== ATP citrate synthase (LOC100282948) in Zea mays [B6TD54] ==

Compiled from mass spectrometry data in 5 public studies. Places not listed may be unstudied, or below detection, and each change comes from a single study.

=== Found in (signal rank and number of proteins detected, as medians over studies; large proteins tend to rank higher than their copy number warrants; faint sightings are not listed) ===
  root (Zea mays with Herbaspirillum seropedicae): no. 210 of 1000 (1 study)
  root: no. 320 of 1600 (4 studies, 250 to 380)
  leaf: no. 480 of 1500 (1 study)